## NEURL2, Neuralized-like protein 2 in Homo sapiens [Q9BR09]

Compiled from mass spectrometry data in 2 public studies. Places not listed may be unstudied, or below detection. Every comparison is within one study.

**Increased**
  differentiation day 1 (24 h) vs proliferating myoblasts (day -1) [immortalized human KM155C25 skeletal muscle satellite cells]: 1.5-fold (n=3)
  differentiation day 2 (48 h) vs proliferating myoblasts (day -1) [immortalized human KM155C25 skeletal muscle satellite cells]: 2.1-fold (n=3)
  differentiation day 3 (72 h) vs proliferating myoblasts (day -1) [immortalized human KM155C25 skeletal muscle satellite cells]: 2.5-fold (n=3)
  differentiation day 4 (96 h) vs proliferating myoblasts (day -1) [immortalized human KM155C25 skeletal muscle satellite cells]: 3-fold (n=3)
  day 10 vs day 1 of differentiation, with IGF1 [primary human myotubes differentiated in culture from skeletal muscle myoblasts in serum-free medium]: quantified only in +IGF1 day 10 (n=4)